## Homo sapiens Uncharacterized protein C1orf122 (C1orf122)

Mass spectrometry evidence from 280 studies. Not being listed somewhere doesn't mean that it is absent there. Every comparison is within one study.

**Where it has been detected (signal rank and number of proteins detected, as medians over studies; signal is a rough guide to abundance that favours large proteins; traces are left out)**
  MFM223 and MDA-MB-231 cells — #930 of 6900 (1 study)
  HPAC cells — #1500 of 6100 (1 study)
  H460 cells — #1700 of 6500 (1 study)
  H1299 cells — #2000 of 7300 (3 studies, 1900 to 4100)
  Flp-In T-REx 293 cells — #2300 of 8300 (1 study)
  A431 cells — #1800 of 5200 (2 studies, 1100 to 2600)
  KM12SM cells — #2100 of 6700 (1 study)
  Flp-In 293 cells — #2300 of 7700 (1 study)
  telencephalic organoids — #2000 of 5900 (1 study)
  A2780 cells — #2300 of 7600 (2 studies, 1700 to 3000)
  jejunal enteroids — #2200 of 6700 (1 study)
  double-positive cells — #2000 of 5800 (1 study)
  VL-17A cells — #2100 of 6100 (1 study)
  KM12 cells — #2300 of 6700 (1 study)
  T24 cells — #2200 of 6100 (2 studies, 370 to 3900)
  SK-BR-3 cells — #2100 of 5700 (2 studies, 1100 to 3100)
  Merkel cell carcinoma xenograft tumor (Homo sapiens with Mus musculus) — #3000 of 11000 (1 study)
  HEK293A cells — #2000 of 4400 (1 study)
  SK-MEL-2 cells — #2400 of 6600 (1 study)
  KM12C cells — #2600 of 6800 (1 study)
  cholangiocytes — #2700 of 7500 (1 study)
  neurons — #2400 of 5800 (1 study)
  HEK293 cells — #2700 of 6900 (25 studies, middle half 2400 to 3500)
  HUVEC-CS cells — #2500 of 5900 (1 study)
  A375 cells — #2800 of 7400 (6 studies, 1100 to 5300)
  AC16 cells — #2700 of 6500 (2 studies)
  iPSC-derived dopaminergic neurons — #3100 of 8800 (1 study)
  DLD-1 cells — #3200 of 8900 (3 studies, 2200 to 4200)
  keratinocytes — #2200 of 4200 (1 study)
  A375R cells — #2600 of 5600 (1 study)
  HMC3 cells — #3100 of 8100 (2 studies, 2900 to 3200)
  MDA-MB-468 cells — #3300 of 8200 (2 studies, 2300 to 4200)
  brainstem organoids — #2000 of 3000 (1 study)
  prostate cancer cells — #3600 of 9600 (1 study)
  22Rv1 cells — #2700 of 5400 (4 studies, 2100 to 3500)
  BeWo b30 cells — #2400 of 4000 (1 study)
  induced pluripotent stem cells — #3300 of 7900 (12 studies, middle half 2800 to 3800)
  pluripotent stem cells — #2800 of 5600 (1 study)
  SW1463 cells — #3500 of 8600 (1 study)
  trophectoderm-like cells — #3500 of 8600 (1 study)
  U937 cells — #2500 of 4400 (1 study)
  HEK293T cells — #3200 of 7000 (18 studies, middle half 2100 to 3600)
  MD55A3 cells — #3400 of 7700 (1 study)
  NT2-D1 cells — #2700 of 4800 (1 study)
  THP-1 macrophages — #2800 of 5200 (2 studies, 2700 to 2900)
  urothelial cells — #3400 of 7500 (1 study)
  urothelial cells (Homo sapiens with BK polyomavirus) — #3400 of 7500 (1 study)
  iPSC-derived midbrain dopaminergic neurons — #3200 of 6800 (2 studies, 3100 to 3400)
  MM.1S cells — #3300 of 6900 (4 studies, 2400 to 5300)
  monocyte-derived macrophages — #3000 of 5800 (1 study)
  Jurkat cells — #3400 of 7500 (7 studies, 1700 to 4000)
  colorectal adenoma — #3200 of 6300 (2 studies, 2700 to 3600)
  JHOC-5 cells — #3300 of 6900 (2 studies, 3300 to 3400)
  dermal fibroblasts — #3400 of 7100 (2 studies, 2500 to 4300)
  HUVEC — #3600 of 7900 (2 studies, 3100 to 4100)
  SH-SY5Y cells — #3500 of 7500 (9 studies, middle half 2800 to 4500)
  renal proximal tubular epithelial cells — #3500 of 7500 (1 study)
  T-REx-293 cells — #3400 of 7100 (2 studies, 3200 to 3600)
  esophagus — #3200 of 6000 (1 study)
  H441 cells — #3600 of 7700 (2 studies, 3300 to 4000)
  renal proximal tubular epithelial cells (Homo sapiens with BK polyomavirus) — #3600 of 7500 (1 study)
  pancreatic islets — #3500 of 6900 (1 study)
  PSN1 cells — #4000 of 8900 (1 study)
  MDA-MB-231 cells — #3700 of 7800 (4 studies, 3500 to 4100)
  neural progenitor cells — #3400 of 6500 (2 studies, 2300 to 4500)
  LNCaP cells — #3800 of 7800 (2 studies, 3600 to 3900)
  SW480 cells — #3600 of 6900 (5 studies, 2000 to 3700)
  iPSC-derived cardiomyocytes — #4000 of 8600 (2 studies, 2900 to 5000)
  OVSAHO cells — #3100 of 5000 (1 study)
  U2OS cells — #4100 of 8700 (3 studies, 4000 to 5500)
  Huh7 cells — #3900 of 7800 (6 studies, 2100 to 6800)
  MCF10A cells — #3800 of 7200 (5 studies, 2600 to 4200)
  HepG2 cells — #3900 of 7700 (11 studies, middle half 3400 to 4500)
  glioblastoma cells — #4200 of 8700 (2 studies, 3600 to 4800)
  1321N1 cells — #4700 of 11000 (1 study)
  MIA PaCa-2 cells — #3300 of 5200 (5 studies, 1100 to 4100)
  HMy2.C1R cells — #4000 of 7700 (1 study)
  PC-3 cells — #4200 of 8300 (2 studies, 3800 to 4500)
  HCT116 cells — #3700 of 6400 (12 studies, middle half 3200 to 4100)
  MCF-7 cells — #3900 of 7300 (8 studies, middle half 3500 to 4300)
  MDA-MB-231-LM2 cells — #3400 of 5600 (1 study)
  HEK293 Flp-In cells — #4300 of 8400 (1 study)
  EA.hy926 cells — #4200 of 7900 (2 studies, 3500 to 4800)
  embryonic stem cells — #4500 of 9000 (3 studies, 2300 to 6300)
  cerebral organoids — #3800 of 6500 (4 studies, 3400 to 4600)
  PANC-1 cells — #4200 of 7800 (3 studies, 2600 to 5100)
  EBC-1 cells — #4000 of 7100 (1 study)
  K562 cells — #4000 of 7100 (9 studies, middle half 3100 to 4000)
  CaOV3 cells — #3400 of 5000 (1 study)
  HAP1 cells — #4100 of 7400 (6 studies, 2300 to 5800)
  LPS141 cells — #4300 of 8200 (1 study)
  OE33 cells — #3500 of 5500 (1 study)
  iPSC-derived macrophages — #4600 of 9100 (1 study)
  lentoid bodies — #4500 of 8700 (1 study)
  LP-1 cells — #4400 of 8100 (1 study)
  T47D cells — #3700 of 5700 (2 studies, 3600 to 3800)
  A549 cells — #4300 of 7700 (6 studies, 3000 to 5600)
  head and neck squamous cell carcinoma tumor — #4700 of 9200 (1 study)
  giant cell tumor of bone cells — #4100 of 7000 (1 study)
  induced neurons — #4600 of 8700 (2 studies, 3700 to 5600)
  NCI-H2030 cells — #3900 of 6200 (1 study)
  NCI-H1568 cells — #4200 of 7200 (1 study)
  melanoma — #4300 of 7400 (2 studies, 4100 to 4400)
  glioma stem cells — #4200 of 7000 (1 study)
  colon organoids — #4300 of 7500 (1 study)
  luminal progenitor cells — #3800 of 5800 (1 study)
  lymphoma cell lines — #4800 of 9100 (1 study)
  LS180 cells — #5200 of 11000 (1 study)
  exocrine pancreas — #4100 of 6700 (1 study)
  NCI-H929 cells — #4700 of 8500 (1 study)
  BT-474 cells — #3900 of 6100 (3 studies, 3400 to 5500)
  QBI-293 cells — #4200 of 7000 (1 study)
  SK-N-BE(2) cells — #4400 of 7600 (1 study)
  RCC4 cells — #4000 of 6300 (1 study)
  MEL202 R625G-DEG cells — #4500 of 7900 (1 study)
  MEG-01 cells — #4400 of 7400 (1 study)
  MV4-11 cells — #4700 of 8400 (2 studies, 4300 to 5100)
  SUM159PT cells — #4100 of 6400 (2 studies, 3600 to 4600)
  NCI-H1975 cells — #4600 of 7900 (1 study)
  stem cell-derived cerebral organoids — #3900 of 5600 (1 study)
  lung adenocarcinoma cells — #4400 of 7100 (2 studies, 3400 to 5400)
  COR-L24 cells — #4800 of 8500 (1 study)
  neural stem cells — #4800 of 8400 (2 studies, 3800 to 5900)
  1BR3-hTERT cells — #4500 of 7400 (1 study)
  NCI-H660 cells — #5100 of 9500 (1 study)
  SW620 cells — #4400 of 6800 (3 studies, 1700 to 4600)
  gastric cancer cell lines — #4600 of 7500 (1 study)
  LS174T cells — #4100 of 6000 (1 study)
  SK-MEL-28 cells — #5600 of 11000 (1 study)
  THP-1 cells — #4300 of 6400 (1 study)
  OPM-2 cells — #4900 of 8100 (1 study)
  mesenchymal stem cells — #4300 of 6300 (1 study)
  colorectal cancer organoids — #4400 of 6400 (1 study)
  JJN-3 cells — #5000 of 8400 (1 study)
  BLM cells — #4800 of 7700 (1 study)
  fibroblasts — #4700 of 7300 (1 study)
  fibroblasts (Homo sapiens with Murine respirovirus) — #4700 of 7300 (1 study)
  SKOV3-IP1 cells — #4400 of 6300 (1 study)
  SK-MEL-147 cells — #4900 of 8000 (1 study)
  pancreas — #4400 of 6400 (1 study)
  ovarian tumor — #5000 of 8100 (2 studies, 4800 to 5200)
  OECM-1 cells — #4600 of 6700 (1 study)
  OCI-Ly1 cells — #5000 of 7900 (1 study)
  GSC456 glioblastoma stem cells — #4700 of 7000 (1 study)
  medulloblastoma — #5100 of 8200 (1 study)
  medulloblastoma tumor — #5200 of 8300 (1 study)
  osteosarcoma cells — #4800 of 7100 (1 study)
  foreskin fibroblasts — #5500 of 9000 (1 study)
  HT-29 cells — #5700 of 9400 (2 studies, 5500 to 5900)
  A-498 cells — #5100 of 7400 (1 study)
  leukemic stem/progenitor cells — #5400 of 7800 (1 study)
  LS1034 cells — #5400 of 7900 (1 study)
  RC-K8 cells — #5500 of 7800 (1 study)
  TT cells — #5600 of 8100 (1 study)
  iPSC-derived neural cells — #5700 of 8300 (1 study)
  embryoid bodies — #6200 of 9500 (1 study)
  blood outgrowth endothelial cells — #5800 of 8300 (1 study)
  colorectal tumor — #6900 of 10000 (1 study)

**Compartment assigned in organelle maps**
  cytosol, including cytoskeleton — MCF7 cells, NCI-H322 cells
  nucleus — U2OS cells
  nucleosol — HCC827 cells
  stress granule — HEK293 cells

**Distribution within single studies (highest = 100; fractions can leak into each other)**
  A375 cells 100, SK-MEL-3 cells 89, SH-4 cells 76, G-361 cells 49, down to SK-MEL-1 cells 37
  CAL-33 cells 100, HEK293T cells 86, SK-N-AS cells 57, Jurkat cells 44
  SNU-182 cells 100, HuH-6 cells 44, PLC/PRF/5 cells 37, HuH-1 cells 33, down to SNU-387 cells 7
  A431 cells 100, SK-MEL-2 cells 53, NCI-H2030 cells 43, Jurkat cells 38, down to SK-MEL-147 cells 24
  HPAC cells 100, PANC-1 cells 13, MIA PaCa-2 cells 11, Panc 10.05 cells 7, down to AsPC-1 cells 3
  SNU-182 cells 100, Huh-6 cells 44, PLC/PRF/5 cells 37, HuH-1 cells 33, down to SNU-387 cells 7
  K562 cells 100, NOMO-1 cells 69, MOLM-16 cells 44

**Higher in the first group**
  human HEK293T cells | OX40L overexpression vs wild type | quantified only in OX40L cells (n=4)
  human HT-1080 fibrosarcoma cells | elesclomol with CuCl2 vs vehicle (DMSO) | 1.3-fold (n=3)
  human Huh7 cells | 10 µM DUBTAC A1 (48 h) vs DMSO | 1.7-fold (n=3)
  proliferative early-passage human IMR90 lung fibroblasts | Inflachromene (5 days) vs untreated | quantified only in Inflachromene (n=3)
  proliferative early-passage human IMR90 lung fibroblasts | hydrogen peroxide (2 h, lysed 24 h later) vs untreated | 1.8-fold (n=3)
  human induced pluripotent stem cells 201B7 vs human dermal fibroblasts HDF1388 in culture | iPSC 201B7 vs parental dermal fibroblasts | 3-fold (n=3)
  laser-microdissected inner epidermis (excluding stratum corneum) of human skin biopsies | lesional vs non-lesional skin of psoriasis patients | quantified only in lesional (n=8)
  human K029A melanoma cells | chronic BRAF-inhibitor resistant vs parental, both DMSO-treated | 2-fold (n=3)
  immortalized human KM155C25 skeletal muscle satellite cells | differentiation day 3 (72 h) vs proliferating myoblasts (day -1) | 1.4-fold (n=3)
  immortalized human KM155C25 skeletal muscle satellite cells | differentiation day 4 (96 h) vs proliferating myoblasts (day -1) | 1.5-fold (n=3)
  human LM3 hepatocellular carcinoma cells | MALAT1 knockdown vs negative control | quantified only in MALAT1 knockdown (n=3)
  human MDA-MB-231 triple-negative breast cancer cells | TR-57 (150 nM, 48 h) vs DMSO vehicle | 1.9-fold (n=11)
  human SH-SY5Y neuroblastoma cells | differentiated vs undifferentiated, wild type | 1.8-fold (n=3)
  human VL-17A cells (HepG2 derivative overexpressing alcohol dehydrogenase and CYP2E1) | 100 mM ethanol for 48 h vs untreated | 1.5-fold (n=5)

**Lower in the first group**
  human A549 cells | influenza A virus infection (18 h) vs mock | 1.8-fold (n=3)
  human A549-ACE2 cells | DZNep vs vehicle, SARS-CoV-2 infected | quantified only in SARS-CoV-2 vehicle (n=4)
  cultured human cells | Toxoplasma gondii infection vs uninfected | quantified only in uninfected (n=6)
  embryoid bodies differentiated from human H9 embryonic stem cells vs human H9 embryonic stem cells | embryoid body differentiation vs undifferentiated stem cells | 1.4-fold (n=3)
  patient-derived GNS166 glioma stem cells cultured as adherent neural stem cell cultures | 5 µM FRB44 vs untreated | 1.5-fold (n=4)
  human HEK293T cells | NDUFAF1 knockout vs wild type | 1.7-fold (n=3)
  human HEK293T cells | NDUFAF4 knockout vs wild type | 1.5-fold (n=3)
  human HEK293T cells | MG132 vs DMSO in complete medium | 1.6-fold (n=4)
  human HEK293T cells | MLN4924 vs DMSO in complete medium | 1.7-fold (n=4)
  human HEK293T cells | MG132 vs DMSO in cysteine-free medium | 1.7-fold (n=4)
  CD34-positive hematopoietic stem cells from mobilized peripheral blood of healthy donors, expanded in vitro | 14 days on 3D PDMS scaffolds vs day 0 | 1.6-fold (n=4)
  human HL-60 acute myeloid leukemia cells | venetoclax-azacitidine resistant subline vs parental | 5-fold (n=4)
  human HMC3 microglial cells | Torin2 (24 h) vs DMSO | 1.6-fold (n=3)
  human hiPSC-derived Ngn2-induced neurons vs human hiPSCs | Ngn2-induced neurons (18 days) vs hiPSCs | 3.9-fold (n=2)
  human iPSC-derived cells carrying doxycycline-inducible NGN2, cultured feeder-free | day 14 of neuronal induction vs undifferentiated iPSCs | 2-fold (n=3)
  human iPSC-derived cardiomyocytes | day 60 vs day 5 of maturation, wild type | 2.8-fold (n=3)
  human iPSC-derived cardiomyocytes | day 60 vs day 5 of maturation, cTnC D65A mutant | quantified only in D65A day 5 (n=3)
  human KOLF2.1J iPSCs differentiated into neurons in culture | day 3 of neuronal differentiation vs undifferentiated iPSCs | 2.4-fold (n=5)
  human KOLF2.1J iPSCs differentiated into neurons in culture | day 7 of neuronal differentiation vs undifferentiated iPSCs | 4.6-fold (n=5)
  human KOLF2.1J iPSCs differentiated into neurons in culture | day 10 of neuronal differentiation vs undifferentiated iPSCs | 3.4-fold (n=5)
  human KOLF2.1J iPSCs differentiated into neurons in culture | day 14 of neuronal differentiation vs undifferentiated iPSCs | 3.9-fold (n=5); this study has 2 more such comparisons
  human jejunal enteroids derived from adult stem cells | apical-out suspension culture vs Matrigel culture, both in differentiation medium for 6 days | 1.6-fold (n=4)
  human LNCaP cells | compound T (48 h) vs DMSO | 1.5-fold (n=3)
  human MCF-7 breast cancer cells FACS-sorted from 3D spheroids | co-culture with neural progenitor cells vs spheroids alone | 2.2-fold (n=4)
  human MCF7 breast cancer cells | tamoxifen-resistant (TAMR) vs parental, both serum-starved and unstimulated | 1.6-fold (n=3)
  human MCF7 breast cancer cells | long-term estrogen-deprived (LTED) cells in their own estrogen-free medium vs parental cells in normal medium | 1.8-fold (n=3)
  human MCF7 breast cancer cells | tamoxifen-resistant (TAMR) cells with 4-hydroxytamoxifen vs parental cells in normal medium | 1.5-fold (n=3)
  human MCF7 breast cancer cells | long-term estrogen deprivation vs parental regular medium | 1.8-fold (n=3)
  human SK-N-BE2 neuroblastoma cells expressing Cas9 | MPP8 knockout vs non-targeting control | quantified only in NTC control (n=3)
  PMA-differentiated human THP-1 macrophages | MVA infection (12 h) vs mock-infected (12 h) | 1.9-fold (n=2)
  PMA-differentiated human THP-1 macrophages | MVA infection with cytosine arabinoside (12 h) vs mock-infected (12 h) | 1.5-fold (n=2)

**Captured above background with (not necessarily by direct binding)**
  GlcNAz click-chemistry pull-downs from human HEK293T cells | GlcNAz labeling vs no GlcNAz | 7.7-fold (n=3)
  human 293T cells | organic solvent extraction of cross-linked nucleic acid-protein complexes vs total cell lysate | 13-fold (n=3)

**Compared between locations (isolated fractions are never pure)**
  Homo sapiens CD4+ T cells | nucleus vs cytosol, resting cells | 5.9-fold lower (n=3)
  Homo sapiens CD4+ T cells | membrane/organelle fraction vs cytosol, resting cells | 1.8-fold lower (n=3)
  Homo sapiens | foreskin fibroblasts vs H9 embryonic stem cells | 1.5-fold lower (n=3)
  Homo sapiens | immortalized HCMEC/D3 cells vs primary HBMVEC | 3.8-fold higher (n=3)
  Homo sapiens | HLE cells vs PH5CH hepatocytes | 2-fold lower (n=3)
  Homo sapiens | PC3 vs 22RV1 cells, both vehicle controls in full medium | quantified only in 22RV1 control (n=2)